# Lipids in portal vein plasma of high-fat-fed male 129S6 mice

Blood from the portal vein, which delivers gut-absorbed compounds to the liver, was collected from male 129S6 mice after 12 weeks on a 60% fat diet and a 2-hour fast. Plasma lipids were profiled by C8 reversed-phase LC-MS in positive mode.

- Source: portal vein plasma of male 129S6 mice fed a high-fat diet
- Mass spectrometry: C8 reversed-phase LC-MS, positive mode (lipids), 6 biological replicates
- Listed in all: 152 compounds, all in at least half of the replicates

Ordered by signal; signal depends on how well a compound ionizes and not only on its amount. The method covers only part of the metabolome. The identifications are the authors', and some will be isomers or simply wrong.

Rank	Name
1	PC 40:6
2	CE 18:2
3	CE 20:4
4	PC 36:2
5	PC 34:2
6	PC 36:4
7	PC 38:6
8	PC 38:4
9	PC 34:1
10	PC 36:3
11	TG 52:3
12	PC 36:1
13	TG 52:2
14	PC P-36:3 or PC O-36:4
15	TG 54:4
16	LPC 16:0
17	LPC 18:0
18	TG 54:3
19	CE 18:1
20	PC 38:3
21	CE 22:6
22	TG 56:8
23	SM 18:1;O2/16:0
24	TG 56:7
25	SM 18:1;O2/22:0
26	TG 56:6
27	TG 54:2
28	TG 50:2
29	TG 50:1
30	PC 32:0
31	TG 54:6
32	TG 52:5
33	CE 20:3
34	TG 52:4
35	PE 38:2
36	SM 18:1;O2/24:1
37	CE 18:3
38	CE 16:0
39	PC 38:2
40	TG 50:3
41	TG 56:4
42	LPC 18:1
43	PC 34:3
44	PC 34:0
45	TG 56:3
46	TG 52:1
47	TG 54:7
48	TG 56:5
49	TG 54:5
50	SM 18:1;O2/20:0
51	PC O-36:5 or PC P-36:4
52	PC P-34:1 or PC O-34:2
53	SM 18:1;O2/16:1
54	SM 18:1;O2/18:0
55	SM 18:1;O2/24:0
56	CE 16:1
57	TG 54:1
58	PC P-38:5 or PC O-38:6
59	TG 50:4
60	TG 56:2
61	PC 32:1
62	PE 38:6
63	PI 38:4
64	PE P-36:1 or PE O-36:2
65	TG 48:2
66	Cholesterol
67	LPE 20:0
68	TG 53:3
69	TG 50:0
70	PC P-34:2 or PC O-34:3
71	TG 53:2
72	PC P-36:1 or PC O-36:2
73	CE 18:0
74	PC 36:0
75	PC P-40:6 or PC O-40:7
76	PE P-38:6 or PE O-38:7
77	TG 48:0
78	TG 51:2
79	LPC 20:4
80	TG 48:1
81	DG 36:3
82	TG 52:0
83	PE P-36:4 or PE O-36:5
84	TG 48:3
85	DG 36:2
86	PE P-40:6 or PE O-40:7
87	TG 52:6
88	PC P-36:2 or PC O-36:3
89	TG 55:3
90	PS 38:6
91	PE 36:2
92	SM 18:1;O2/14:0
93	TG 56:1
94	TG 51:1
95	LPC 20:0
96	PC 32:2
97	DG 34:1
98	PC P-36:0 or PC O-36:1
99	DG 38:4
100	LPE 22:0
101	PE 36:3
102	PE 36:4
103	TG 46:2
104	TG 46:1
105	DG 38:5
106	TG 48:4
107	LPC 20:1
108	PC 30:0
109	DG 36:4
110	TG 49:2
111	Cer 18:1;O2/22:0
112	TG 55:2
113	TG 46:0
114	PE 38:5
115	DG 34:2
116	LPE 18:0
117	MG 18:0
118	DG 36:1
119	PE P-36:2 or PE O-36:3
120	PC 34:4
121	TG 51:0
122	LPE 16:0
123	TG 49:1
124	Cer 18:1;O2/24:0
125	DG 36:0
126	TG 49:3
127	PE 36:0
128	TG 46:3
129	TG 49:0
130	PE 36:1
131	PE 34:0
132	DG 34:0
133	TG 44:1
134	Cer 18:1;O2/24:1
135	Coenzyme Q9
136	TG 44:0
137	PE P-34:1 or PE O-34:2
138	DG 32:0
139	TG 44:2
140	LPE 18:1
141	LPC 14:0
142	LPC O-16:1
143	LPE 22:6
144	TG 47:2
145	PS 34:0
146	LPE 20:4
147	DG 34:3
148	N-Palmitoyl ethanolamine
149	Cer 18:1;O2/16:0
150	TG 45:0
151	DG 32:1
152	LPC O-18:1 or LPC P-18:0

Plasma lipoprotein lipids lead the list: PC 40:6, CE 18:2, CE 20:4 and PC 36:2, followed by further phosphatidylcholines (PC 34:2, PC 36:4, PC 38:6) and then triglycerides and lysophosphatidylcholines. Ionization differs between classes, so intensities cannot be read as relative amounts.